## rpsE Small ribosomal subunit protein uS5 in Streptococcus pneumoniae

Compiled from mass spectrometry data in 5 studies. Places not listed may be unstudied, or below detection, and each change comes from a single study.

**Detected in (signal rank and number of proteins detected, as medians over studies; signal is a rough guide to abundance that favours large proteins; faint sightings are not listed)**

cultured cells | rank 22 of 1100 (3 studies, 12 to 74)

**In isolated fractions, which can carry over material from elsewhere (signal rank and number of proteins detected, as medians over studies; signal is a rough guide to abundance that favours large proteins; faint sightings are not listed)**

cultured cells, cell surface | rank 27 of 150 (1 study)
cultured cells, extracellular vesicles | rank 140 of 660 (1 study)